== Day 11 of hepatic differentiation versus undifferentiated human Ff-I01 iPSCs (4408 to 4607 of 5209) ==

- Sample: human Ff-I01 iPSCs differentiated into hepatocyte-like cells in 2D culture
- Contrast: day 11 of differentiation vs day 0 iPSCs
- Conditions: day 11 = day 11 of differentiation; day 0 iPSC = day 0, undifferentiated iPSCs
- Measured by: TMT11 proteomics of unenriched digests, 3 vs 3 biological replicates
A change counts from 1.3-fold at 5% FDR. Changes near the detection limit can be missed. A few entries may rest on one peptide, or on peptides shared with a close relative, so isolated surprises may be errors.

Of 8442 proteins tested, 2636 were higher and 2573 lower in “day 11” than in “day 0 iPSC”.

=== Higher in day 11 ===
Gene	Protein name	Factor
ERF	ETS domain-containing transcription factor ERF	1.6×
ATP6V1G1	V-type proton ATPase subunit G 1	1.6×
DLST	Dihydrolipoyllysine-residue succinyltransferase component of 2-oxoglutarate dehydrogenase complex, mitochondrial	1.6×
KMT2D	Histone-lysine N-methyltransferase 2D	1.6×
ZFP64	Zinc finger protein 64	1.6×
TMEM9	Transmembrane protein 9	1.6×
YTHDC1	YTH domain-containing protein 1	1.6×
APH1A	Gamma-secretase subunit APH-1A	1.6×
IARS2	Isoleucine--tRNA ligase, mitochondrial	1.6×
DDAH2	Putative hydrolase DDAH2	1.6×
SEC14L1	SEC14-like protein 1	1.5×
ERO1A	ERO1-like protein alpha	1.5×
COX11	Cytochrome c oxidase assembly protein COX11, mitochondrial	1.5×
UBE2G2	Ubiquitin-conjugating enzyme E2 G2	1.5×
RAB9A	Ras-related protein Rab-9A	1.5×
CNPY2	Protein canopy homolog 2	1.5×
CD276	CD276 antigen	1.5×
COG3	Conserved oligomeric Golgi complex subunit 3	1.5×
SPG7	Mitochondrial inner membrane m-AAA protease component paraplegin	1.5×
TMED3	Transmembrane emp24 domain-containing protein 3	1.5×
SVIP	Small VCP/p97-interacting protein	1.5×
MRPS18C	Small ribosomal subunit protein bS18m	1.5×
SENP1	Sentrin-specific protease 1	1.5×
CYB5B	Cytochrome b5 type B	1.5×
DNAJC11	DnaJ homolog subfamily C member 11	1.5×
MTFR1	Mitochondrial fission regulator 1	1.5×
RUSC1	AP-4 complex accessory subunit RUSC1	1.5×
LRRFIP1	Leucine-rich repeat flightless-interacting protein 1	1.5×
TMEM165	Putative divalent cation/proton antiporter TMEM165	1.5×
PLEKHG3	Pleckstrin homology domain-containing family G member 3	1.5×
SLC25A40	Mitochondrial glutathione transporter SLC25A40	1.5×
RIOK3	Serine/threonine-protein kinase RIO3	1.5×
DDX17	Probable ATP-dependent RNA helicase DDX17	1.5×
APOOL	MICOS complex subunit MIC27	1.5×
PGS1	CDP-diacylglycerol--glycerol-3-phosphate 3-phosphatidyltransferase, mitochondrial	1.5×
MMAB	Corrinoid adenosyltransferase MMAB	1.5×
RP9	Retinitis pigmentosa 9 protein	1.5×
RAP2C	Ras-related protein Rap-2c	1.5×
SEMA4C	Semaphorin-4C	1.5×
SUOX	Sulfite oxidase, mitochondrial	1.5×
ABCD4	Lysosomal cobalamin transporter ABCD4	1.5×
TOMM6	Mitochondrial import receptor subunit TOM6 homolog	1.5×
NAXD	ATP-dependent (S)-NAD(P)H-hydrate dehydratase	1.5×
AIFM1	Apoptosis-inducing factor 1, mitochondrial	1.5×
ZDHHC18	Palmitoyltransferase ZDHHC18	1.5×
ATP9B	Probable phospholipid-transporting ATPase IIB	1.5×
DUSP11	RNA/RNP complex-1-interacting phosphatase	1.5×
H2AC14	Histone H2A type 1-J	1.5×
GOLGB1	Golgin subfamily B member 1	1.5×
SAR1A	Small COPII coat GTPase SAR1A	1.5×
ABHD13	Protein ABHD13	1.5×
BLOC1S2	Biogenesis of lysosome-related organelles complex 1 subunit 2	1.5×
RTL8C	Retrotransposon Gag-like protein 8C	1.5×
B3GNT2	N-acetyllactosaminide beta-1,3-N-acetylglucosaminyltransferase 2	1.5×
INO80	Chromatin-remodeling ATPase INO80	1.5×
ACTG1	Actin, cytoplasmic 2	1.5×
TMEM177	Transmembrane protein 177	1.5×
PI4KA	Phosphatidylinositol 4-kinase alpha	1.5×
SRSF9	Serine/arginine-rich splicing factor 9	1.5×
SRSF4	Serine/arginine-rich splicing factor 4	1.5×
CAT	Catalase	1.5×
NDUFS5	NADH dehydrogenase [ubiquinone] iron-sulfur protein 5	1.5×
SLC35E1	Solute carrier family 35 member E1	1.5×
PAPD4	Poly(A) RNA polymerase GLD2	1.5×
ACAD9	Complex I assembly factor ACAD9, mitochondrial	1.5×
TJAP1	Tight junction-associated protein 1	1.5×
MT-CO2	Cytochrome c oxidase subunit 2	1.5×
ANKMY2	Ankyrin repeat and MYND domain-containing protein 2	1.5×
C18orf8	Regulator of MON1-CCZ1	1.5×
CHD4	Chromodomain-helicase-DNA-binding protein 4	1.5×
FAM3A	Protein FAM3A	1.5×
RAB1B	Ras-related protein Rab-1B	1.5×
FAR1	Fatty acyl-CoA reductase 1	1.5×
CDK6	Cyclin-dependent kinase 6	1.5×
NDUFB10	NADH dehydrogenase [ubiquinone] 1 beta subcomplex subunit 10	1.5×
UQCRB	Cytochrome b-c1 complex subunit 7	1.5×
EXD2	Exonuclease 3'-5' domain-containing protein 2	1.5×
TMEM205	Transmembrane protein 205	1.5×
RABL3	Rab-like protein 3	1.5×
FARP2	FERM, ARHGEF and pleckstrin domain-containing protein 2	1.5×
HNRNPUL2	Heterogeneous nuclear ribonucleoprotein U-like protein 2	1.5×
PITRM1	Presequence protease, mitochondrial	1.5×
NUBPL	Iron-sulfur cluster transfer protein NUBPL	1.5×
KRI1	Protein KRI1 homolog	1.5×
FDFT1	Squalene synthase	1.5×
OPTN	Optineurin	1.5×
NOP58	Nucleolar protein 58	1.5×
FADS1	Acyl-CoA (8-3)-desaturase	1.5×
AP1G2	AP-1 complex subunit gamma-like 2	1.5×
PKP4	Plakophilin-4	1.5×
hCG_1984214	28S ribosomal protein S17, mitochondrial	1.5×
CMC1	COX assembly mitochondrial protein homolog	1.5×
NDUFB4	NADH dehydrogenase [ubiquinone] 1 beta subcomplex subunit 4	1.5×
RRAGC	Ras-related GTP-binding protein C	1.5×
PHB1	Prohibitin 1	1.5×
TSC22D3	TSC22 domain family protein 3	1.5×
PLSCR1	Phospholipid scramblase 1	1.5×
GLT8D1	Glycosyltransferase 8 domain-containing protein 1	1.5×
HEPH	Hephaestin	1.5×
PRKACA	cAMP-dependent protein kinase catalytic subunit alpha	1.5×

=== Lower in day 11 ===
Gene	Protein	Factor
CDK5RAP1	Mitochondrial tRNA methylthiotransferase CDK5RAP1	1.5×
CEP85	Centrosomal protein of 85 kDa	1.5×
UTP15	U3 small nucleolar RNA-associated protein 15 homolog	1.5×
PSMD7	26S proteasome non-ATPase regulatory subunit 7	1.5×
SH3PXD2B	SH3 and PX domain-containing protein 2B	1.5×
DYNC2LI1	Cytoplasmic dynein 2 light intermediate chain 1	1.5×
EZH2	Histone-lysine N-methyltransferase EZH2	1.5×
TRAPPC8	Trafficking protein particle complex subunit 8	1.5×
EMG1	Ribosomal RNA small subunit methyltransferase NEP1	1.5×
BPNT1	3'(2'),5'-bisphosphate nucleotidase 1	1.5×
DTX2	Probable E3 ubiquitin-protein ligase DTX2	1.5×
WAC	WW domain-containing adapter protein with coiled-coil	1.5×
SLIRP	SRA stem-loop-interacting RNA-binding protein, mitochondrial	1.5×
CECR2	Chromatin remodeling regulator CECR2	1.5×
PICK1	PRKCA-binding protein	1.5×
IKBKG	NF-kappa-B essential modulator	1.5×
CPNE3	Copine-3	1.5×
MYLK	Myosin light chain kinase, smooth muscle	1.5×
DDX42	ATP-dependent RNA helicase DDX42	1.5×
YEATS4	YEATS domain-containing protein 4	1.5×
TLE3	Transducin-like enhancer protein 3	1.5×
PRKCI	Protein kinase C iota type	1.5×
ZRANB2	Zinc finger Ran-binding domain-containing protein 2	1.5×
HSD11B2	11-beta-hydroxysteroid dehydrogenase type 2	1.5×
SAMD4B	Protein Smaug homolog 2	1.5×
RAB6B	Ras-related protein Rab-6B	1.5×
STEEP1	STING ER exit protein	1.5×
ANKHD1	Ankyrin repeat and KH domain-containing protein 1	1.5×
RELCH	RAB11-binding protein RELCH	1.5×
BAG5	BAG family molecular chaperone regulator 5	1.5×
DAXX	Death domain-associated protein 6	1.5×
AKT2	non-specific serine/threonine protein kinase	1.5×
RPS28	Small ribosomal subunit protein eS28	1.5×
SEC13	Protein SEC13 homolog	1.4×
BICD2	Protein bicaudal D homolog 2	1.4×
SNF8	Vacuolar-sorting protein SNF8	1.4×
BYSL	Bystin	1.4×
MRPL42	39S ribosomal protein L42, mitochondrial	1.4×
DDX18	ATP-dependent RNA helicase DDX18	1.4×
PSMB3	Proteasome subunit beta type-3	1.4×
MON2	Protein MON2 homolog	1.4×
EIF2B1	Translation initiation factor eIF2B subunit alpha	1.4×
RARS1	Arginine--tRNA ligase, cytoplasmic	1.4×
CCDC12	Coiled-coil domain-containing protein 12	1.4×
RASAL2	Ras GTPase-activating protein nGAP	1.4×
MIER1	Mesoderm induction early response protein 1	1.4×
GPBP1	Vasculin	1.4×
OGT	UDP-N-acetylglucosamine--peptide N-acetylglucosaminyltransferase 110 kDa subunit	1.4×
ASCC3	Activating signal cointegrator 1 complex subunit 3	1.4×
PMF1	Polyamine-modulated factor 1	1.4×
MYO9B	Unconventional myosin-IXb	1.4×
WDR41	WD repeat-containing protein 41	1.4×
MAGI1	Membrane-associated guanylate kinase, WW and PDZ domain-containing protein 1	1.4×
POGK	Pogo transposable element with KRAB domain	1.4×
SCAF8	SR-related and CTD-associated factor 8	1.4×
POLR3E	DNA-directed RNA polymerase III subunit RPC5	1.4×
ATE1	Arginyl-tRNA--protein transferase 1	1.4×
ACO1	Cytoplasmic aconitate hydratase	1.4×
ICE1	Little elongation complex subunit 1	1.4×
DHX15	ATP-dependent RNA helicase DHX15	1.4×
RTRAF	RNA transcription, translation and transport factor protein	1.4×
EEF1B2	Elongation factor 1-beta	1.4×
TUBGCP3	Gamma-tubulin complex component 3	1.4×
VTA1	Vacuolar protein sorting-associated protein VTA1 homolog	1.4×
TUBB2B	Tubulin beta-2B chain	1.4×
DNM1L	Dynamin-1-like protein	1.4×
HSPA8	Heat shock cognate 71 kDa protein	1.4×
UBE2F	NEDD8-conjugating enzyme UBE2F	1.4×
TAF6	Transcription initiation factor TFIID subunit 6	1.4×
AMMECR1	Nuclear protein AMMECR1	1.4×
ANGEL2	Protein angel homolog 2	1.4×
CBX3	Chromobox protein homolog 3	1.4×
PSMD4	26S proteasome non-ATPase regulatory subunit 4	1.4×
UNC119	Protein unc-119 homolog A	1.4×
DNAJC2	DnaJ homolog subfamily C member 2	1.4×
CNOT1	CCR4-NOT transcription complex subunit 1	1.4×
NOL11	Nucleolar protein 11	1.4×
TUBG1	Tubulin gamma-1 chain	1.4×
CCZ1	Vacuolar fusion protein CCZ1 homolog	1.4×
KHDC4	KH homology domain-containing protein 4	1.4×
HECTD1	E3 ubiquitin-protein ligase HECTD1	1.4×
MTA3	Metastasis-associated protein MTA3	1.4×
NUMA1	Nuclear mitotic apparatus protein 1	1.4×
HMGB3	High mobility group protein B3	1.4×
RSF1	Remodeling and spacing factor 1	1.4×
SMG5	Nonsense-mediated mRNA decay factor SMG5	1.4×
DDX46	Probable ATP-dependent RNA helicase DDX46	1.4×
VANGL2	Vang-like protein 2	1.4×
WDR70	WD repeat-containing protein 70	1.4×
BOP1	Ribosome biogenesis protein BOP1	1.4×
PML	Protein PML	1.4×
CHCHD2	Coiled-coil-helix-coiled-coil-helix domain-containing protein 2	1.4×
DERA	Deoxyribose-phosphate aldolase	1.4×
TOPBP1	DNA topoisomerase 2-binding protein 1	1.4×
RALBP1	RalA-binding protein 1	1.4×
NUP155	Nuclear pore complex protein Nup155	1.4×
RPS9	Small ribosomal subunit protein uS4	1.4×
LUC7L2	Putative RNA-binding protein Luc7-like 2	1.4×
NIP7	60S ribosome subunit biogenesis protein NIP7 homolog	1.4×
EIF4G1	Eukaryotic translation initiation factor 4 gamma 1	1.4×